## Actin-depolymerizing factor 4 (ADF4), Arabidopsis thaliana

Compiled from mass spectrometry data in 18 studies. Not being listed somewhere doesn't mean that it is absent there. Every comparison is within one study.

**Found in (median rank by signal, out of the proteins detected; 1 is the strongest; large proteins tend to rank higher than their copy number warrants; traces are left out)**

• seedling	#1200 of 4900 (6 studies, 1100 to 3500)
• seedling (Arabidopsis thaliana with Actinacidiphila cocklensis)	#1600 of 2400 (1 study)
• rosette	#2200 of 3800 (3 studies, 650 to 2700)
• root	#2900 of 6200 (4 studies, 1100 to 4500)

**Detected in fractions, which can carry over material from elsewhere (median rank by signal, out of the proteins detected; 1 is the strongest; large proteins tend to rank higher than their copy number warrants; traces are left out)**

• hypocotyl, cytosol	#520 of 1700 (1 study)

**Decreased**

• 24 h white light vs 0 h (etiolated) [whole seedlings of Arabidopsis thaliana Col-0 grown 3 days in the dark]: 3.9-fold (n=3)
• 72 h white light vs 0 h (etiolated) [whole seedlings of Arabidopsis thaliana Col-0 grown 3 days in the dark]: 5.8-fold (n=3)
• carbon starvation vs control with carbon [Arabidopsis thaliana Col-0 plants]: 1.5-fold (n=4)
• carbon starvation vs control with carbon, in atg5 knockout [Arabidopsis thaliana plants]: 1.7-fold (n=4)
• carbon starvation vs control with carbon, in atg7 knockout [Arabidopsis thaliana plants]: 1.5-fold (n=4)
• carbon starvation vs control with carbon, in atg8 nine-gene mutant [Arabidopsis thaliana plants]: 1.8-fold (n=4)

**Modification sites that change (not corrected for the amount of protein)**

• K15 ubiquitination (K-ε-GG) (Q9ZSK3): dexamethasone (10 µM, 6 h, VND7 induction) vs mock, in VND7-VP16-GR line [10-day-old Arabidopsis thaliana seedlings]: 1.9-fold higher (n=4)